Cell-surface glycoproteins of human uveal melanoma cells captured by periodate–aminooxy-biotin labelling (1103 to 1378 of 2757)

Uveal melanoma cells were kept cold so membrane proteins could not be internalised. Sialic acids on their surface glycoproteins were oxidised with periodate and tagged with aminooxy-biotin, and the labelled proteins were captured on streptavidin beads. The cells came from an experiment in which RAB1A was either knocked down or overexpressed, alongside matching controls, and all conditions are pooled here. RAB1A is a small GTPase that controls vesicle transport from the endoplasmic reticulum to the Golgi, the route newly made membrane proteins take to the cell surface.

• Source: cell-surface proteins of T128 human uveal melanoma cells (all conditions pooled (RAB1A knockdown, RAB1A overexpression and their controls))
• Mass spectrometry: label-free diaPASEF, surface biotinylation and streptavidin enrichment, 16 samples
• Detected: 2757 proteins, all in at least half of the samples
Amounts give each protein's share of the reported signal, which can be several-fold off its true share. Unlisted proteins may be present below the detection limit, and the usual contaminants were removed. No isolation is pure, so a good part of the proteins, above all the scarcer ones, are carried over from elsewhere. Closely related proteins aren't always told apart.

Rank	Symbol	Accession	Name	Share (%)	Found in	Known location
1103	VBP1	P61758	Prefoldin subunit 3	0.013	16/16	cytoplasm and nucleus
1104	POLD1	P28340	DNA polymerase delta catalytic subunit	0.013	16/16	nucleus
1105	PTPN1	P18031	Tyrosine-protein phosphatase non-receptor type 1	0.013	16/16	endoplasmic reticulum
1106	AP2A2	O94973	AP-2 complex subunit alpha-2	0.013	16/16	cell membrane and membrane
1107	SAE1	Q9UBE0	SUMO-activating enzyme subunit 1	0.013	16/16	nucleus
1108	FZD2	Q14332	Frizzled-2	0.013	16/16	membrane and cell membrane
1109	PLXND1	Q9Y4D7	Plexin-D1	0.013	16/16	cell membrane and cell projection
1110	UBE2S	Q16763	Ubiquitin-conjugating enzyme E2 S	0.013	16/16	
1111	PRKACA/PRKACB	P17612	cAMP-dependent protein kinase catalytic subunit alpha	0.013	16/16	cytoplasm and cell membrane
1112	DNMT1	P26358	DNA (cytosine-5)-methyltransferase 1	0.013	16/16	nucleus
1113	ZNF598	Q86UK7	E3 ubiquitin-protein ligase ZNF598	0.013	16/16	cytoplasm and cytosol
1114	COPS4	Q9BT78	COP9 signalosome complex subunit 4	0.013	16/16	cytoplasm and nucleus
1115	STRAP	Q9Y3F4	Serine-threonine kinase receptor-associated protein	0.013	16/16	cytoplasm and nucleus
1116	ACOT1	Q86TX2	Acyl-coenzyme A thioesterase 1	0.013	16/16	cytoplasm and cytosol
1117	DLGAP5	Q15398	Disks large-associated protein 5	0.013	16/16	nucleus and cytoplasm
1118	OPA1	O60313	Dynamin-like GTPase OPA1, mitochondrial	0.013	16/16	mitochondrion
1119	SPTLC1	O15269	Serine palmitoyltransferase 1	0.013	16/16	endoplasmic reticulum
1120	SSR4	P51571	Translocon-associated protein subunit delta	0.013	16/16	endoplasmic reticulum
1121	SH3GL1	Q99961	Endophilin-A2	0.013	16/16	cytoplasm and early endosome membrane
1122	CMTR1	Q8N1G2	Cap-specific mRNA (nucleoside-2'-O-)-methyltransferase 1	0.013	16/16	nucleus
1123	NUP188	Q5SRE5	Nucleoporin NUP188	0.013	16/16	nucleus and nuclear pore complex
1124	PSMC3	P17980	26S proteasome regulatory subunit 6A	0.013	16/16	cytoplasm and nucleus
1125	TIMM23	O14925	Mitochondrial import inner membrane translocase subunit Tim23	0.013	16/16	mitochondrion
1126	PSMA1	P25786	Proteasome subunit alpha type-1	0.013	16/16	cytoplasm and nucleus
1127	DDX6	P26196	Probable ATP-dependent RNA helicase DDX6	0.013	16/16	cytoplasm and p-body
1128	PRMT3	O60678	Protein arginine N-methyltransferase 3	0.013	16/16	cytoplasm and cytosol
1129	TNFRSF10B	O14763	Tumor necrosis factor receptor superfamily member 10B	0.013	16/16	membrane
1130	NOP58	Q9Y2X3	Nucleolar protein 58	0.013	16/16	nucleus and nucleolus
1131	SNTB2	Q13425	Beta-2-syntrophin	0.013	16/16	membrane and cytoplasmic vesicle
1132	AK4	P27144	Adenylate kinase 4, mitochondrial	0.013	16/16	mitochondrion
1133	SDHA	P31040	Succinate dehydrogenase [ubiquinone] flavoprotein subunit, mitochondrial	0.013	16/16	mitochondrion
1134	NDUFV1	P49821	NADH dehydrogenase [ubiquinone] flavoprotein 1, mitochondrial	0.013	16/16	mitochondrion
1135	GPC6	Q9Y625	Glypican-6	0.013	15/16	cell membrane and secreted
1136	UTP25	Q68CQ4	U3 small nucleolar RNA-associated protein 25 homolog	0.013	15/16	nucleus and nucleolus
1137	ATG4B	Q9Y4P1	Cysteine protease ATG4B	0.013	16/16	cytoplasm and cytosol
1138	ATG3	Q9NT62	Ubiquitin-like-conjugating enzyme ATG3	0.013	16/16	cytoplasm
1139	HECTD1	Q9ULT8	E3 ubiquitin-protein ligase HECTD1	0.013	16/16	
1140	CTNNB1	P35222	Catenin beta-1	0.013	16/16	cytoplasm and nucleus
1141	GLS	O94925	Glutaminase kidney isoform, mitochondrial	0.013	16/16	mitochondrion and cytoplasm
1142	ARGLU1	Q9NWB6	Arginine and glutamate-rich protein 1	0.013	15/16	nucleus and chromosome
1143	DCAF7	P61962	DDB1- and CUL4-associated factor 7	0.013	16/16	cytoplasm and nucleus
1144	UBA3	Q8TBC4	NEDD8-activating enzyme E1 catalytic subunit	0.013	15/16	
1145	LONP1	P36776	Lon protease homolog, mitochondrial	0.013	16/16	mitochondrion
1146	HDAC2	Q92769	Histone deacetylase 2	0.013	16/16	nucleus and cytoplasm
1147	WLS	Q5T9L3	Protein wntless homolog	0.013	16/16	Golgi and cytoplasmic vesicle membrane
1148	ARID1A	O14497	AT-rich interactive domain-containing protein 1A	0.013	16/16	nucleus
1149	STIP1	P31948	Stress-induced-phosphoprotein 1	0.013	16/16	cytoplasm and nucleus
1150	BYSL	Q13895	Bystin	0.013	16/16	cytoplasm and nucleus
1151	U2SURP	O15042	U2 snRNP-associated SURP motif-containing protein	0.013	16/16	nucleus
1152	SNRPD2	P62316	Small nuclear ribonucleoprotein Sm D2	0.013	16/16	cytoplasm and cytosol
1153	CAPN1	P07384	Calpain-1 catalytic subunit	0.013	16/16	cytoplasm and cell membrane
1154	NFASC	O94856	Neurofascin	0.013	16/16	cell membrane and cell junction
1155	ACAD9	Q9H845	Complex I assembly factor ACAD9, mitochondrial	0.013	16/16	mitochondrion
1156	ABCF1	Q8NE71	ATP-binding cassette sub-family F member 1	0.013	16/16	cytoplasm and nucleus
1157	VAPA	Q9P0L0	Vesicle-associated membrane protein-associated protein A	0.013	16/16	endoplasmic reticulum and cell membrane
1158	MYO6	Q9UM54	Unconventional myosin-VI	0.013	16/16	Golgi and nucleus
1159	TNFRSF10D	Q9UBN6	Tumor necrosis factor receptor superfamily member 10D	0.013	16/16	membrane
1160	HDLBP	Q00341	Vigilin	0.013	16/16	cytoplasm and nucleus
1161	SAR1A	Q9NR31	Small COPII coat GTPase SAR1A	0.013	16/16	endoplasmic reticulum and Golgi
1162	DPM1	O60762	Dolichol-phosphate mannosyltransferase subunit 1	0.013	16/16	endoplasmic reticulum
1163	FUS	P35637	RNA-binding protein FUS	0.013	16/16	nucleus
1164	FANCI	Q9NVI1	Fanconi anemia group I protein	0.013	16/16	nucleus and cytoplasm
1165	PYCR1	P32322	Pyrroline-5-carboxylate reductase 1, mitochondrial	0.013	16/16	mitochondrion
1166	PRPF40A	O75400	Pre-mRNA-processing factor 40 homolog A	0.013	16/16	nucleus
1167	SLC12A9	Q9BXP2	Solute carrier family 12 member 9	0.013	16/16	cell membrane and lysosome
1168	PGP	A6NDG6	Glycerol-3-phosphate phosphatase	0.013	16/16	
1169	LUC7L	Q9NQ29	Putative RNA-binding protein Luc7-like 1	0.013	16/16	
1170	MAD2L1	Q13257	Mitotic spindle assembly checkpoint protein MAD2A	0.012	16/16	nucleus and chromosome
1171	HDHD5	Q9BXW7	Haloacid dehalogenase-like hydrolase domain-containing 5	0.012	16/16	
1172	GSTP1	P09211	Glutathione S-transferase P	0.012	16/16	cytoplasm and mitochondrion
1173	FXR1	P51114	RNA-binding protein FXR1	0.012	16/16	cytoplasm and cytoplasmic ribonucleoprotein granule
1174	RPS26/RPS26P11	P62854	Small ribosomal subunit protein eS26	0.012	16/16	cytoplasm and cytosol
1175	PLD3	Q8IV08	5'-3' exonuclease PLD3	0.012	16/16	endoplasmic reticulum and lysosome
1176	FAR1	Q8WVX9	Fatty acyl-CoA reductase 1	0.012	16/16	peroxisome
1177	ARPC3	O15145	Actin-related protein 2/3 complex subunit 3	0.012	16/16	cytoplasm and cytoskeleton
1178	EPHA3	P29320	Ephrin type-A receptor 3	0.012	16/16	cell membrane and secreted
1179	PDCD4	Q53EL6	Programmed cell death protein 4	0.012	16/16	nucleus and cytoplasm
1180	MRPS7	Q9Y2R9	Small ribosomal subunit protein uS7m	0.012	16/16	mitochondrion
1181	ATP1B2	P14415	Sodium/potassium-transporting ATPase subunit beta-2	0.012	16/16	cell membrane
1182	SLC44A5	Q8NCS7	Choline transporter-like protein 5	0.012	16/16	cell membrane
1183	MDN1	Q9NU22	Midasin	0.012	16/16	nucleus and nucleolus
1184	PRIM1	P49642	DNA primase small subunit	0.012	16/16	
1185	SYT1	P21579	Synaptotagmin-1	0.012	16/16	cytoplasmic vesicle and secretory vesicle membrane
1186	RRP1	P56182	Ribosomal RNA processing protein 1 homolog A	0.012	16/16	nucleus and nucleolus
1187	ITCH	Q96J02	E3 ubiquitin-protein ligase Itchy homolog	0.012	16/16	cell membrane and cytoplasm
1188	USP10	Q14694	Ubiquitin carboxyl-terminal hydrolase 10	0.012	16/16	cytoplasm and nucleus
1189	BMPR2	Q13873	Bone morphogenetic protein receptor type-2	0.012	16/16	cell membrane
1190	VKORC1L1	Q8N0U8	Vitamin K epoxide reductase complex subunit 1-like protein 1	0.012	16/16	endoplasmic reticulum
1191	ERLIN2	O94905	Erlin-2	0.012	16/16	endoplasmic reticulum
1192	MRPS27	Q92552	Small ribosomal subunit protein mS27	0.012	16/16	cytoplasm and mitochondrion
1193	GNPDA1	P46926	Glucosamine-6-phosphate deaminase 1	0.012	14/16	cytoplasm
1194	KIAA1549	Q9HCM3	UPF0606 protein KIAA1549	0.012	16/16	membrane and cell projection
1195	HCFC1	P51610	Host cell factor 1	0.012	16/16	cytoplasm and nucleus
1196	TRA2B	P62995	Transformer-2 protein homolog beta	0.012	15/16	nucleus
1197	NCAPH	Q15003	Condensin complex subunit 2	0.012	16/16	nucleus and cytoplasm
1198	EWSR1	Q01844	RNA-binding protein EWS	0.012	16/16	nucleus and cytoplasm
1199	PRRC2C	Q9Y520	Protein PRRC2C	0.012	16/16	cytoplasm and stress granule
1200	SPART	Q8N0X7	Spartin	0.012	16/16	cytoplasm and midbody
1201	ERGIC1	Q969X5	Endoplasmic reticulum-Golgi intermediate compartment protein 1	0.012	16/16	endoplasmic reticulum and Golgi
1202	ADCY6	O43306	Adenylate cyclase type 6	0.012	16/16	cell membrane and cell projection
1203	SEC23IP	Q9Y6Y8	SEC23-interacting protein	0.012	16/16	cytoplasmic vesicle and copii-coated vesicle membrane
1204	TSPAN7	P41732	Tetraspanin-7	0.012	16/16	membrane
1205	RFC3	P40938	Replication factor C subunit 3	0.012	16/16	nucleus
1206	CSRP2	Q16527	Cysteine and glycine-rich protein 2	0.012	16/16	nucleus
1207	FLT4	P35916	Vascular endothelial growth factor receptor 3	0.012	16/16	cell membrane and cytoplasm
1208	PTPN23	Q9H3S7	Tyrosine-protein phosphatase non-receptor type 23	0.012	16/16	nucleus and cytoplasm
1209	TRMT112	Q9UI30	Multifunctional methyltransferase subunit TRM112-like protein	0.012	15/16	nucleus and nucleoplasm
1210	PLK1	P53350	Serine/threonine-protein kinase PLK1	0.012	16/16	nucleus and chromosome
1211	HNRNPA3	P51991	Heterogeneous nuclear ribonucleoprotein A3	0.012	16/16	nucleus
1212	GPC3	P51654	Glypican-3	0.012	10/16	cell membrane
1213	MRPS11	P82912	Small ribosomal subunit protein uS11m	0.012	16/16	mitochondrion
1214	AIFM1	O95831	Apoptosis-inducing factor 1, mitochondrial	0.012	16/16	mitochondrion and cytoplasm
1215	SNX1	Q13596	Sorting nexin-1	0.012	16/16	endosome membrane and Golgi
1216	MYBBP1A	Q9BQG0	Myb-binding protein 1A	0.012	16/16	cytoplasm and nucleus
1217	NOLC1	Q14978	Nucleolar and coiled-body phosphoprotein 1	0.012	16/16	nucleus and nucleolus
1218	SRP9	P49458	Signal recognition particle 9 kDa protein	0.012	16/16	cytoplasm
1219	ALG6	Q9Y672	Dolichyl pyrophosphate Man9GlcNAc2 alpha-1,3-glucosyltransferase	0.012	16/16	endoplasmic reticulum
1220	PRPF38A	Q8NAV1	Pre-mRNA-splicing factor 38A	0.012	16/16	nucleus
1221	API5	Q9BZZ5	Apoptosis inhibitor 5	0.012	16/16	nucleus and cytoplasm
1222	UBE2A	P49459	Ubiquitin-conjugating enzyme E2 A	0.012	16/16	late endosome and lysosome
1223	SMARCC1	Q92922	SWI/SNF complex subunit SMARCC1	0.012	16/16	nucleus and cytoplasm
1224	SMAD9	O15198	Mothers against decapentaplegic homolog 9	0.012	16/16	cytoplasm and nucleus
1225	PLXDC2	Q6UX71	Plexin domain-containing protein 2	0.012	16/16	membrane
1226	RPTOR	Q8N122	Regulatory-associated protein of mTOR	0.012	16/16	lysosome and cytoplasm
1227	CLEC11A	Q9Y240	C-type lectin domain family 11 member A	0.012	15/16	cytoplasm and secreted
1228	RABL6	Q3YEC7	Rab-like protein 6	0.012	16/16	cytoplasm and nucleus
1229	MCMBP	Q9BTE3	Mini-chromosome maintenance complex-binding protein	0.012	16/16	nucleus
1230	PSMA7	O14818	Proteasome subunit alpha type-7	0.012	16/16	cytoplasm and nucleus
1231	VLDLR	P98155	Very low-density lipoprotein receptor	0.012	16/16	cell membrane and membrane
1232	GCLM	P48507	Glutamate--cysteine ligase regulatory subunit	0.012	16/16	
1233	FBXL18	Q96ME1	F-box/LRR-repeat protein 18	0.012	16/16	
1234	ALDH9A1	P49189	4-trimethylaminobutyraldehyde dehydrogenase	0.012	16/16	cytoplasm and cytosol
1235	PRKCSH	P14314	Glucosidase 2 subunit beta	0.012	16/16	endoplasmic reticulum
1236	CHERP	Q8IWX8	Calcium homeostasis endoplasmic reticulum protein	0.012	16/16	cytoplasm and perinuclear region
1237	GEMIN5	Q8TEQ6	Gem-associated protein 5	0.012	16/16	nucleus and nucleoplasm
1238	TLN2	Q9Y4G6	Talin-2	0.012	9/16	cytoplasm and cell junction
1239	FZD5	Q13467	Frizzled-5	0.012	16/16	cell membrane and Golgi
1240	VPS26A	O75436	Vacuolar protein sorting-associated protein 26A	0.012	16/16	cytoplasm and endosome membrane
1241	SF3B3	Q15393	Splicing factor 3B subunit 3	0.012	16/16	nucleus
1242	CLP1	Q92989	Polyribonucleotide 5'-hydroxyl-kinase Clp1	0.012	16/16	nucleus
1243	RAVER1	Q8IY67	Ribonucleoprotein PTB-binding 1	0.012	16/16	nucleus and cytoplasm
1244	PPP2R5D	Q14738	Serine/threonine-protein phosphatase 2A 56 kDa regulatory subunit delta isoform	0.012	16/16	cytoplasm and nucleus
1245	HNRNPDL	O14979	Heterogeneous nuclear ribonucleoprotein D-like	0.012	16/16	nucleus and cytoplasm
1246	AARS2	Q5JTZ9	Alanine--tRNA ligase, mitochondrial	0.012	16/16	mitochondrion
1247	LMAN1	P49257	Protein ERGIC-53	0.012	15/16	endoplasmic reticulum and Golgi
1248	YTHDF2	Q9Y5A9	YTH domain-containing family protein 2	0.012	16/16	cytoplasm and cytosol
1249	ARIH1	Q9Y4X5	E3 ubiquitin-protein ligase ARIH1	0.012	16/16	cytoplasm and nucleus
1250	CDIPT	O14735	CDP-diacylglycerol--inositol 3-phosphatidyltransferase	0.012	16/16	endoplasmic reticulum and cell membrane
1251	GTF2I	P78347	General transcription factor II-I	0.012	16/16	cytoplasm and nucleus
1252	UMPS	P11172	Uridine 5'-monophosphate synthase	0.012	16/16	
1253	DPYSL2	Q16555	Dihydropyrimidinase-related protein 2	0.012	16/16	cytoplasm and cytosol
1254	UBAC2	Q8NBM4	Ubiquitin-associated domain-containing protein 2	0.011	16/16	endoplasmic reticulum
1255	LAMA5	O15230	Laminin subunit alpha-5	0.011	16/16	secreted and extracellular space
1256	TGFBR3	Q03167	Transforming growth factor beta receptor type 3	0.011	16/16	cell membrane and secreted
1257	TRA2A	Q13595	Transformer-2 protein homolog alpha	0.011	16/16	nucleus
1258	SRPRA	P08240	Signal recognition particle receptor subunit alpha	0.011	16/16	endoplasmic reticulum
1259	PAPOLA	P51003	Poly(A) polymerase alpha	0.011	16/16	cytoplasm and nucleus
1260	GMPPB	Q9Y5P6	Mannose-1-phosphate guanylyltransferase catalytic subunit beta	0.011	16/16	cytoplasm
1261	DUS3L	Q96G46	tRNA-dihydrouridine(47) synthase [NAD(P)(+)]-like	0.011	16/16	
1262	CDK2	P24941	Cyclin-dependent kinase 2	0.011	16/16	cytoplasm and cytoskeleton
1263	IPO11	Q9UI26	Importin-11	0.011	16/16	cytoplasm and nucleus
1264	PELO	Q9BRX2	Protein pelota homolog	0.011	16/16	cytoplasm
1265	JAG2	Q9Y219	Protein jagged-2	0.011	16/16	membrane
1266	SDC3	O75056	Syndecan-3	0.011	16/16	cell membrane
1267	SERPINB6	P35237	Serpin B6	0.011	16/16	cytoplasm
1268	FAM98B	Q52LJ0	Protein FAM98B	0.011	16/16	nucleus and cytoplasm
1269	MACROD1	Q9BQ69	ADP-ribose glycohydrolase MACROD1	0.011	14/16	nucleus
1270	SMS	P52788	Spermine synthase	0.011	16/16	
1271	PHF6	Q8IWS0	PHD finger protein 6	0.011	16/16	nucleus and nucleolus
1272	COASY	Q13057	Bifunctional coenzyme A synthase	0.011	16/16	cytoplasm and mitochondrion
1273	PMPCA	Q10713	Mitochondrial-processing peptidase subunit alpha	0.011	16/16	mitochondrion
1274	PPM1G	O15355	Protein phosphatase 1G	0.011	16/16	cytoplasm and membrane
1275	NACA	E9PAV3	Nascent polypeptide-associated complex subunit alpha, muscle-specific form	0.011	16/16	cytoplasm and nucleus
1276	KCT2	Q8NC54	Keratinocyte-associated transmembrane protein 2	0.011	16/16	membrane
1277	PTPN11	Q06124	Tyrosine-protein phosphatase non-receptor type 11	0.011	16/16	cytoplasm and nucleus
1278	EIF2A	Q9BY44	Eukaryotic translation initiation factor 2A	0.011	16/16	
1279	PSMC4	P43686	26S proteasome regulatory subunit 6B	0.011	16/16	cytoplasm and nucleus
1280	RPA1	P27694	Replication protein A 70 kDa DNA-binding subunit	0.011	16/16	nucleus and pml body
1281	MRPS2	Q9Y399	Small ribosomal subunit protein uS2m	0.011	16/16	mitochondrion
1282	BROX	Q5VW32	BRO1 domain-containing protein BROX	0.011	16/16	nucleus
1283	CERS6	Q6ZMG9	Ceramide synthase 6	0.011	16/16	endoplasmic reticulum
1284	DRG2	P55039	Developmentally-regulated GTP-binding protein 2	0.011	16/16	nucleus and cytoplasm
1285	CPSF3	Q9UKF6	Cleavage and polyadenylation specificity factor subunit 3	0.011	16/16	nucleus
1286	P4HB	P07237	Protein disulfide-isomerase	0.011	16/16	endoplasmic reticulum and melanosome
1287	SNRPD3	P62318	Small nuclear ribonucleoprotein Sm D3	0.011	16/16	cytoplasm and cytosol
1288	MRC2	Q9UBG0	C-type mannose receptor 2	0.011	16/16	membrane
1289	HSPBP1	Q9NZL4	Hsp70-binding protein 1	0.011	16/16	
1290	NUP107	P57740	Nuclear pore complex protein Nup107	0.011	16/16	nucleus and nuclear pore complex
1291	MRPS16	Q9Y3D3	Small ribosomal subunit protein bS16m	0.011	16/16	mitochondrion
1292	COL18A1	P39060	Collagen alpha-1(XVIII) chain	0.011	13/16	secreted and extracellular space
1293	WDR6	Q9NNW5	tRNA (34-2'-O)-methyltransferase regulator WDR6	0.011	16/16	cytoplasm
1294	NDUFS3	O75489	NADH dehydrogenase [ubiquinone] iron-sulfur protein 3, mitochondrial	0.011	16/16	mitochondrion
1295	SUCLA2	Q9P2R7	Succinate--CoA ligase [ADP-forming] subunit beta, mitochondrial	0.011	16/16	mitochondrion
1296	PRDX4	Q13162	Peroxiredoxin-4	0.011	16/16	cytoplasm and endoplasmic reticulum
1297	TIMM29	Q9BSF4	Mitochondrial import inner membrane translocase subunit Tim29	0.011	16/16	mitochondrion
1298	CLTA	P09496	Clathrin light chain A	0.011	16/16	cytoplasmic vesicle membrane and membrane
1299	CLIC4	Q9Y696	Chloride intracellular channel protein 4	0.011	16/16	cytoplasm and cytoskeleton
1300	MID1	O15344	E3 ubiquitin-protein ligase Midline-1	0.011	16/16	cytoplasm and cytoskeleton
1301	MRPS12	O15235	Small ribosomal subunit protein uS12m	0.011	16/16	mitochondrion
1302	KIF2C	Q99661	Kinesin-like protein KIF2C	0.011	16/16	cytoplasm and cytoskeleton
1303	SEC24C	P53992	Protein transport protein Sec24C	0.011	16/16	cytoplasmic vesicle and copii-coated vesicle membrane
1304	NDUFAF4	Q9P032	NADH dehydrogenase [ubiquinone] 1 alpha subcomplex assembly factor 4	0.011	16/16	mitochondrion and membrane
1305	PRRT4	C9JH25	Proline-rich transmembrane protein 4	0.011	16/16	membrane
1306	PSMG1	O95456	Proteasome assembly chaperone 1	0.011	16/16	cytoplasm and endoplasmic reticulum
1307	THRAP3	Q9Y2W1	Thyroid hormone receptor-associated protein 3	0.011	16/16	nucleus and nucleoplasm
1308	RPS6KA3	P51812	Ribosomal protein S6 kinase alpha-3	0.011	16/16	nucleus and cytoplasm
1309	EIF5	P55010	Eukaryotic translation initiation factor 5	0.011	16/16	cytoplasm
1310	MRPL58	Q14197	Large ribosomal subunit protein mL62	0.011	16/16	mitochondrion
1311	AFG3L2	Q9Y4W6	Mitochondrial inner membrane m-AAA protease component AFG3L2	0.011	16/16	mitochondrion
1312	PPP5C	P53041	Serine/threonine-protein phosphatase 5	0.011	16/16	nucleus and cytoplasm
1313	U2AF1	Q01081	Splicing factor U2AF 35 kDa subunit	0.011	16/16	nucleus
1314	SACM1L	Q9NTJ5	Phosphatidylinositol-3-phosphatase SAC1	0.011	16/16	endoplasmic reticulum and Golgi
1315	ERAL1	O75616	GTPase Era, mitochondrial	0.011	16/16	mitochondrion
1316	ACTN1	P12814	Alpha-actinin-1	0.011	16/16	cytoplasm and cytoskeleton
1317	NOTCH3	Q9UM47	Neurogenic locus notch homolog protein 3	0.011	16/16	cell membrane and nucleus
1318	GYS1	P13807	Glycogen [starch] synthase, muscle	0.011	16/16	
1319	EXOC4	Q96A65	Exocyst complex component 4	0.011	16/16	midbody and midbody ring
1320	PITRM1	Q5JRX3	Presequence protease, mitochondrial	0.011	16/16	mitochondrion
1321	ATP5F1E/ATP5F1EP2	P56381	ATP synthase F(1) complex subunit epsilon, mitochondrial	0.011	15/16	mitochondrion
1322	CUL3	Q13618	Cullin-3	0.011	16/16	nucleus and Golgi
1323	SF3B2	Q13435	Splicing factor 3B subunit 2	0.011	16/16	nucleus
1324	FKBP8	Q14318	Peptidyl-prolyl cis-trans isomerase FKBP8	0.011	16/16	mitochondrion
1325	SLIT2	O94813	Slit homolog 2 protein	0.011	16/16	secreted
1326	CNNM2	Q9H8M5	Metal transporter CNNM2	0.011	16/16	cell membrane
1327	RSRC2	Q7L4I2	Arginine/serine-rich coiled-coil protein 2	0.011	15/16	
1328	HELLS	Q9NRZ9	Lymphoid-specific helicase	0.011	16/16	nucleus
1329	SLC19A2	O60779	Thiamine transporter 1	0.011	16/16	cell membrane
1330	PSMF1	Q92530	Proteasome inhibitor PI31 subunit	0.011	16/16	cytoplasm and endoplasmic reticulum
1331	SFRP1	Q8N474	Secreted frizzled-related protein 1	0.011	16/16	secreted
1332	AK6	Q9Y3D8	Adenylate kinase isoenzyme 6	0.011	14/16	cytoplasm and nucleus
1333	SMPD4	Q9NXE4	Sphingomyelin phosphodiesterase 4	0.011	16/16	endoplasmic reticulum and Golgi
1334	GOLIM4	O00461	Golgi integral membrane protein 4	0.011	16/16	Golgi and endosome membrane
1335	HSD17B4	P51659	Peroxisomal multifunctional enzyme type 2	0.011	16/16	peroxisome
1336	CDK6	Q00534	Cyclin-dependent kinase 6	0.01	16/16	cytoplasm and nucleus
1337	GBF1	Q92538	Golgi-specific brefeldin A-resistance guanine nucleotide exchange factor 1	0.01	16/16	Golgi and endoplasmic reticulum
1338	RPS19	P39019	Small ribosomal subunit protein eS19	0.01	16/16	cytoplasm and nucleus
1339	AIP	O00170	AH receptor-interacting protein	0.01	16/16	cytoplasm
1340	PNN	Q9H307	Pinin	0.01	15/16	nucleus and cell junction
1341	NEK9	Q8TD19	Serine/threonine-protein kinase Nek9	0.01	16/16	cytoplasm and nucleus
1342	NUDT19	A8MXV4	Acyl-coenzyme A diphosphatase NUDT19	0.01	16/16	peroxisome
1343	F2R	P25116	Proteinase-activated receptor 1	0.01	16/16	cell membrane
1344	FNDC10	F2Z333	Fibronectin type III domain-containing protein 10	0.01	16/16	membrane
1345	PI4KA	P42356	Phosphatidylinositol 4-kinase alpha	0.01	16/16	cytoplasm and cell membrane
1346	DUSP9	Q99956	Dual specificity protein phosphatase 9	0.01	16/16	cytoplasm
1347	ALG10	Q5BKT4	Dol-P-Glc:Glc(2)Man(9)GlcNAc(2)-PP-Dol alpha-1,2-glucosyltransferase	0.01	15/16	endoplasmic reticulum
1348	ZC3HAV1L	Q96H79	Zinc finger CCCH-type antiviral protein 1-like	0.01	15/16	
1349	LANCL1	O43813	Glutathione S-transferase LANCL1	0.01	16/16	cytoplasm and cell membrane
1350	AP2M1	Q96CW1	AP-2 complex subunit mu	0.01	16/16	cell membrane and membrane
1351	GPD2	P43304	Glycerol-3-phosphate dehydrogenase, mitochondrial	0.01	16/16	mitochondrion
1352	GNAI2	P04899	Guanine nucleotide-binding protein G(i) subunit alpha-2	0.01	16/16	cytoplasm and cytoskeleton
1353	POLR3A	O14802	DNA-directed RNA polymerase III subunit RPC1	0.01	16/16	nucleus and cytoplasm
1354	EEFSEC	P57772	Selenocysteine-specific elongation factor	0.01	14/16	cytoplasm and nucleus
1355	GTF3C4	Q9UKN8	General transcription factor 3C polypeptide 4	0.01	16/16	nucleus
1356	GTF3C5	Q9Y5Q8	General transcription factor 3C polypeptide 5	0.01	16/16	nucleus
1357	KEAP1	Q14145	Kelch-like ECH-associated protein 1	0.01	16/16	cytoplasm and nucleus
1358	EIF3G	O75821	Eukaryotic translation initiation factor 3 subunit G	0.01	16/16	cytoplasm and nucleus
1359	TRIM33	Q9UPN9	E3 ubiquitin-protein ligase TRIM33	0.01	16/16	nucleus
1360	COX15	Q7KZN9	Heme A synthase COX15	0.01	16/16	mitochondrion
1361	RTN4	Q9NQC3	Reticulon-4	0.01	16/16	endoplasmic reticulum and cell membrane
1362	NUP210	Q8TEM1	Nuclear pore membrane glycoprotein 210	0.01	16/16	nucleus and nuclear pore complex
1363	CCDC22	O60826	Coiled-coil domain-containing protein 22	0.01	16/16	endosome and cytoplasm
1364	TM9SF3	Q9HD45	Transmembrane 9 superfamily member 3	0.01	16/16	membrane
1365	MAP4	P27816	Microtubule-associated protein 4	0.01	16/16	cytoplasm and cytoskeleton
1366	AGL	P35573	Glycogen debranching enzyme	0.01	16/16	cytoplasm
1367	USP24	Q9UPU5	Ubiquitin carboxyl-terminal hydrolase 24	0.01	16/16	
1368	GPX8	Q8TED1	Probable glutathione peroxidase 8	0.01	16/16	membrane
1369	PDXDC1	Q6P996	Pyridoxal-dependent decarboxylase domain-containing protein 1	0.01	16/16	
1370	PLAA	Q9Y263	Phospholipase A-2-activating protein	0.01	16/16	nucleus and cytoplasm
1371	OXSR1	O95747	Serine/threonine-protein kinase OSR1	0.01	16/16	cytoplasm
1372	CPM	P14384	Carboxypeptidase M	0.01	16/16	cell membrane
1373	THOC3	Q96J01	THO complex subunit 3	0.01	16/16	nucleus
1374	WDR41	Q9HAD4	WD repeat-containing protein 41	0.01	16/16	cytoplasm
1375	MRPS23	Q9Y3D9	Small ribosomal subunit protein mS23	0.01	16/16	mitochondrion
1376	HDGFL2	Q7Z4V5	Hepatoma-derived growth factor-related protein 2	0.01	16/16	nucleus and cytoplasm
1377	LPCAT1	Q8NF37	Lysophosphatidylcholine acyltransferase 1	0.01	16/16	endoplasmic reticulum and Golgi
1378	PGAM5	Q96HS1	Serine/threonine-protein phosphatase PGAM5, mitochondrial	0.01	16/16	mitochondrion